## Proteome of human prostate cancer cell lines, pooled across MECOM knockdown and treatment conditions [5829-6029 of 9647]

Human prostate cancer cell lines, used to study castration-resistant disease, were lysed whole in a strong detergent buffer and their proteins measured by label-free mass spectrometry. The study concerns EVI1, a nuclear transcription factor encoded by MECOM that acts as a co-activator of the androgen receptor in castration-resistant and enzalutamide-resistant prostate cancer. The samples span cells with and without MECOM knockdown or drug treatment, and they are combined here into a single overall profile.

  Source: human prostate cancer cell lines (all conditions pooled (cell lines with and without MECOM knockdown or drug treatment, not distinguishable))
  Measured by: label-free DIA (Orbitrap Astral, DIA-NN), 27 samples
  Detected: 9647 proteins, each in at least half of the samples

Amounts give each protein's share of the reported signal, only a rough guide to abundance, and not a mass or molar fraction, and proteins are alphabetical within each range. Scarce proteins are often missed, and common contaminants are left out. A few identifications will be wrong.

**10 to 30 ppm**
  ACTR6 (Actin-related protein 6) [Q9GZN1]
  ADCY6 (Adenylate cyclase type 6) [O43306]
  ALKBH6 (Probable RNA/DNA demethylase ALKBH6) [Q3KRA9]
  ANKRD27 (Ankyrin repeat domain-containing protein 27) [Q96NW4]
  AP4S1 (AP-4 complex subunit sigma-1) [Q9Y587]
  ARHGAP29 (Rho GTPase-activating protein 29) [Q52LW3]
  ARMH3 (Armadillo-like helical domain-containing protein 3) [Q5T2E6]
  ARNT (Aryl hydrocarbon receptor nuclear translocator) [P27540]
  ATAD5 (ATPase family AAA domain-containing protein 5) [Q96QE3]
  ATP11A (Phospholipid-transporting ATPase IH) [P98196]
  ATRAID (All-trans retinoic acid-induced differentiation factor) [Q6UW56]
  BARD1 (BRCA1-associated RING domain protein 1) [Q99728]
  BEND3 (BEN domain-containing protein 3) [Q5T5X7]
  BIN3 (Bridging integrator 3) [Q9NQY0]
  BMP2K (BMP-2-inducible protein kinase) [Q9NSY1]
  BPTF (Nucleosome-remodeling factor subunit BPTF) [Q12830]
  BSCL2 (Seipin) [Q96G97]
  C1orf50 (Uncharacterized protein C1orf50) [Q9BV19]
  C2CD3 (C2 domain-containing protein 3) [Q4AC94]
  C7orf25 (UPF0415 protein C7orf25) [Q9BPX7]
  CACNA2D1 (Voltage-dependent calcium channel subunit alpha-2/delta-1) [P54289]
  CCDC126 (Coiled-coil domain-containing protein 126) [Q96EE4]
  CCDC186 (Coiled-coil domain-containing protein 186) [Q7Z3E2]
  CCDC91 (Coiled-coil domain-containing protein 91) [Q7Z6B0]
  CCNA2 (Cyclin-A2) [P20248]
  CCNL1 (Cyclin-L1) [Q9UK58]
  CD82 (CD82 antigen) [P27701]
  CDC16 (Cell division cycle protein 16 homolog) [Q13042]
  CDC26 (Anaphase-promoting complex subunit CDC26) [Q8NHZ8]
  CDCA3 (Cell division cycle-associated protein 3) [Q99618]
  CDK10 (Cyclin-dependent kinase 10) [Q15131]
  CDK13 (Cyclin-dependent kinase 13) [Q14004]
  CDS2 (Phosphatidate cytidylyltransferase 2) [O95674]
  CENPS (Centromere protein S) [Q8N2Z9]
  CENPU (Centromere protein U) [Q71F23]
  CEP290 (Centrosomal protein of 290 kDa) [O15078]
  CEP76 (Centrosomal protein of 76 kDa) [Q8TAP6]
  CHAC2 (Glutathione-specific gamma-glutamylcyclotransferase 2) [Q8WUX2]
  CHCHD7 (Coiled-coil-helix-coiled-coil-helix domain-containing protein 7) [Q9BUK0]
  CLCN2 (Chloride channel protein 2) [P51788]
  CLSTN1 (Calsyntenin-1) [O94985]
  CNOT6L (CCR4-NOT transcription complex subunit 6-like) [Q96LI5]
  CNPY4 (Protein canopy homolog 4) [Q8N129]
  CRABP1 (Cellular retinoic acid-binding protein 1) [P29762]
  CUEDC2 (CUE domain-containing protein 2) [Q9H467]
  CYFIP2 (Cytoplasmic FMR1-interacting protein 2) [Q96F07]
  DGUOK (Deoxyguanosine kinase, mitochondrial) [Q16854]
  DHRS11 (Dehydrogenase/reductase SDR family member 11) [Q6UWP2]
  DPP10 (Inactive dipeptidyl peptidase 10) [Q8N608]
  EDRF1 (Erythroid differentiation-related factor 1) [Q3B7T1]
  EEPD1 (Endonuclease/exonuclease/phosphatase family domain-containing protein 1) [Q7L9B9]
  EFCAB14 (EF-hand calcium-binding domain-containing protein 14) [O75071]
  EFNA1 (Ephrin-A1) [P20827]
  EHBP1 (EH domain-binding protein 1) [Q8NDI1]
  ELP6 (Elongator complex protein 6) [Q0PNE2]
  ENOSF1 (Mitochondrial enolase superfamily member 1) [Q7L5Y1]
  ERCC5 (DNA excision repair protein ERCC-5) [P28715]
  FAM117B (Protein FAM117B) [Q6P1L5]
  FAM174A (Membrane protein FAM174A) [Q8TBP5]
  FAM241B (Protein FAM241B) [Q96D05]
  FAM50B (Protein FAM50B) [Q9Y247]
  FAM83F (Protein FAM83F) [Q8NEG4]
  FBRSL1 (Fibrosin-1-like protein) [Q9HCM7]
  FBXL12 (F-box/LRR-repeat protein 12) [Q9NXK8]
  FBXO28 (F-box only protein 28) [Q9NVF7]
  FBXO45 (F-box/SPRY domain-containing protein 1) [P0C2W1]
  FBXO9 (F-box only protein 9) [Q9UK97]
  FBXW11 (F-box/WD repeat-containing protein 11) [Q9UKB1]
  FHIP1B (FHF complex subunit HOOK-interacting protein 1B) [Q8N612]
  FPGT (Fucose-1-phosphate guanylyltransferase) [O14772]
  GCH1 (GTP cyclohydrolase 1) [P30793]
  GGA3 (ADP-ribosylation factor-binding protein GGA3) [Q9NZ52]
  GLT8D1 (Glycosyltransferase 8 domain-containing protein 1) [Q68CQ7]
  GPATCH1 (G patch domain-containing protein 1) [Q9BRR8]
  GSTA4 (Glutathione S-transferase A4) [O15217]
  HELZ2 (3'-5' exoribonuclease HELZ2) [Q9BYK8]
  HERPUD1 (Homocysteine-responsive endoplasmic reticulum-resident ubiquitin-like domain member 1 protein) [Q15011]
  HMBOX1 (Homeobox-containing protein 1) [Q6NT76]
  ICAM5 (Intercellular adhesion molecule 5) [Q9UMF0]
  IKBKB (Inhibitor of nuclear factor kappa-B kinase subunit beta) [O14920]
  INO80E (INO80 complex subunit E) [Q8NBZ0]
  INTS8 (Integrator complex subunit 8) [Q75QN2]
  ITGB4 (Integrin beta-4) [P16144]
  ITSN1 (Intersectin-1) [Q15811]
  JUNB (Transcription factor JunB) [P17275]
  KCNAB2 (Voltage-gated potassium channel subunit beta-2) [Q13303]
  KIF18B (Kinesin-like protein KIF18B) [Q86Y91]
  KLF5 (Krueppel-like factor 5) [Q13887]
  KXD1 (KxDL motif-containing protein 1) [Q9BQD3]
  L3MBTL2 (Lethal(3)malignant brain tumor-like protein 2) [Q969R5]
  LAMA5 (Laminin subunit alpha-5) [O15230]
  LDLR (Low-density lipoprotein receptor) [P01130]
  LRRCC1 (Leucine-rich repeat and coiled-coil domain-containing protein 1) [Q9C099]
  LTN1 (E3 ubiquitin-protein ligase listerin) [O94822]
  MAGEA2 (Melanoma-associated antigen 2) [P43356]
  MAML1 (Mastermind-like protein 1) [Q92585]
  MAP1A (Microtubule-associated protein 1A) [P78559]
  MCM10 (Protein MCM10 homolog) [Q7L590]
  MED13 (Mediator of RNA polymerase II transcription subunit 13) [Q9UHV7]
  MED26 (Mediator of RNA polymerase II transcription subunit 26) [O95402]
  MED9 (Mediator of RNA polymerase II transcription subunit 9) [Q9NWA0]
  METTL15 (12S rRNA N(4)-cytidine methyltransferase METTL15) [A6NJ78]
  METTL5 (rRNA N(6)-adenosine-methyltransferase METTL5) [Q9NRN9]
  MIEF1 (Mitochondrial dynamics protein MIEF1) [Q9NQG6]
  MRM1 (rRNA methyltransferase 1, mitochondrial) [Q6IN84]
  MTMR9 (Myotubularin-related protein 9) [Q96QG7]
  MTR (Methionine synthase) [Q99707]
  MTRR (Methionine synthase reductase) [Q9UBK8]
  MYSM1 (Deubiquitinase MYSM1) [Q5VVJ2]
  NAA38 (N-alpha-acetyltransferase 38, NatC auxiliary subunit) [Q9BRA0]
  NAPEPLD (N-acyl-phosphatidylethanolamine-hydrolyzing phospholipase D) [Q6IQ20]
  NCOA6 (Nuclear receptor coactivator 6) [Q14686]
  NEO1 (Neogenin) [Q92859]
  NGRN (Neugrin) [Q9NPE2]
  NOTCH2 (Neurogenic locus notch homolog protein 2) [Q04721]
  PARD3 (Partitioning defective 3 homolog) [Q8TEW0]
  PARP12 (Protein mono-ADP-ribosyltransferase PARP12) [Q9H0J9]
  PARP16 (Protein mono-ADP-ribosyltransferase PARP16) [Q8N5Y8]
  PCGF3 (Polycomb group RING finger protein 3) [Q3KNV8]
  PDE4DIP (Myomegalin) [Q5VU43]
  PDP2 ([Pyruvate dehydrogenase [acetyl-transferring]]-phosphatase 2, mitochondrial) [Q9P2J9]
  PEX12 (Peroxisome assembly protein 12) [O00623]
  PFN3 (Profilin-3) [P60673]
  PHF20L1 (PHD finger protein 20-like protein 1) [A8MW92]
  PIK3C2A (Phosphatidylinositol 4-phosphate 3-kinase C2 domain-containing subunit alpha) [O00443]
  PIK3CB (Phosphatidylinositol 4,5-bisphosphate 3-kinase catalytic subunit beta isoform) [P42338]
  PINX1 (PIN2/TERF1-interacting telomerase inhibitor 1) [Q96BK5]
  PITPNM1 (Membrane-associated phosphatidylinositol transfer protein 1) [O00562]
  PLD2 (Phospholipase D2) [O14939]
  POLG (DNA polymerase subunit gamma-1) [P54098]
  PPFIA2 (Liprin-alpha-2) [O75334]
  PPP1R12C (Protein phosphatase 1 regulatory subunit 12C) [Q9BZL4]
  PPP1R37 (Protein phosphatase 1 regulatory subunit 37) [O75864]
  PPP1R9A (Neurabin-1) [Q9ULJ8]
  PRKAB2 (5'-AMP-activated protein kinase subunit beta-2) [O43741]
  PRKD2 (Serine/threonine-protein kinase D2) [Q9BZL6]
  PRMT7 (Protein arginine N-methyltransferase 7) [Q9NVM4]
  PRR12 (Proline-rich protein 12) [Q9ULL5]
  PRR14L (Protein PRR14L) [Q5THK1]
  PTCD2 (Pentatricopeptide repeat-containing protein 2, mitochondrial) [Q8WV60]
  RAB4B (Ras-related protein Rab-4B) [P61018]
  RAD17 (Cell cycle checkpoint protein RAD17) [O75943]
  RERE (Arginine-glutamic acid dipeptide repeats protein) [Q9P2R6]
  RICTOR (Rapamycin-insensitive companion of mTOR) [Q6R327]
  RMC1 (Regulator of MON1-CCZ1 complex) [Q96DM3]
  RNASEH1 (Ribonuclease H1) [O60930]
  RPP40 (Ribonuclease P protein subunit p40) [O75818]
  SAP30 (Histone deacetylase complex subunit SAP30) [O75446]
  SDHAF2 (Succinate dehydrogenase assembly factor 2, mitochondrial) [Q9NX18]
  SEZ6L2 (Seizure 6-like protein 2) [Q6UXD5]
  SGSM2 (Small G protein signaling modulator 2) [O43147]
  SHROOM3 (Protein Shroom3) [Q8TF72]
  SKA1 (SKA complex subunit 1) [Q96BD8]
  SKA3 (Spindle and kinetochore-associated protein 3) [Q8IX90]
  SKI (Ski oncogene) [P12755]
  SKIC3 (Superkiller complex protein 3) [Q6PGP7]
  SLC12A4 (Solute carrier family 12 member 4) [Q9UP95]
  SLC25A30 (Kidney mitochondrial carrier protein 1) [Q5SVS4]
  SLC30A6 (Zinc transporter 6) [Q6NXT4]
  SLC38A1 (Sodium-coupled neutral amino acid symporter 1) [Q9H2H9]
  SLC46A1 (Proton-coupled folate transporter) [Q96NT5]
  SLC5A6 (Sodium-dependent multivitamin transporter) [Q9Y289]
  SMIM8 (Small integral membrane protein 8) [Q96KF7]
  SNX19 (Sorting nexin-19) [Q92543]
  SPA17 (Sperm surface protein Sp17) [Q15506]
  SPATS2L (SPATS2-like protein) [Q9NUQ6]
  SPRYD3 (SPRY domain-containing protein 3) [Q8NCJ5]
  SREBF2 (Sterol regulatory element-binding protein 2) [Q12772]
  STK4 (Serine/threonine-protein kinase 4) [Q13043]
  SULT1A1 (Sulfotransferase 1A1) [P50225]
  SUPT3H (Transcription initiation protein SPT3 homolog) [O75486]
  TAF5 (Transcription initiation factor TFIID subunit 5) [Q15542]
  TAF5L (TAF5-like RNA polymerase II p300/CBP-associated factor-associated factor 65 kDa subunit 5L) [O75529]
  TBC1D20 (TBC1 domain family member 20) [Q96BZ9]
  THADA (tRNA (32-2'-O)-methyltransferase regulator THADA) [Q6YHU6]
  TMEM102 (Transmembrane protein 102) [Q8N9M5]
  TMEM131 (Transmembrane protein 131) [Q92545]
  TRIM14 (Tripartite motif-containing protein 14) [Q14142]
  TRMT13 (tRNA:m(4)X modification enzyme TRM13 homolog) [Q9NUP7]
  TTK (Dual specificity protein kinase TTK) [P33981]
  UBTD1 (Ubiquitin domain-containing protein 1) [Q9HAC8]
  UGT2B15 (UDP-glucuronosyltransferase 2B15) [P54855]
  UMAD1 (UBAP1-MVB12-associated (UMA)-domain containing protein 1) [C9J7I0]
  UNK (RING finger protein unkempt homolog) [Q9C0B0]
  VAMP2 (Vesicle-associated membrane protein 2) [P63027]
  VPS8 (Vacuolar protein sorting-associated protein 8 homolog) [Q8N3P4]
  WDR17 (WD repeat-containing protein 17) [Q8IZU2]
  WDR45B (WD repeat domain phosphoinositide-interacting protein 3) [Q5MNZ6]
  WRN (Bifunctional 3'-5' exonuclease/ATP-dependent helicase WRN) [Q14191]
  ZC3HAV1L (Zinc finger CCCH-type antiviral protein 1-like) [Q96H79]
  ZDHHC17 (Palmitoyltransferase ZDHHC17) [Q8IUH5]
  ZFP30 (Zinc finger protein 30 homolog) [Q9Y2G7]
  ZFTRAF1 (Zinc finger TRAF-type-containing protein 1) [P0DTL6]
  ZNF185 (Zinc finger protein 185) [O15231]
  ZNF512B (Zinc finger protein 512B) [Q96KM6]
  ZNF595 (Zinc finger protein 595) [Q8IYB9]
  ZNF746 (Zinc finger protein 746) [Q6NUN9]
  ZNF865 (Zinc finger protein 865) [P0CJ78]
  ZNFX1 (NFX1-type zinc finger-containing protein 1) [Q9P2E3]
  ZNHIT3 (Zinc finger HIT domain-containing protein 3) [Q15649]
  ZZEF1 (Zinc finger ZZ-type and EF-hand domain-containing protein 1) [O43149]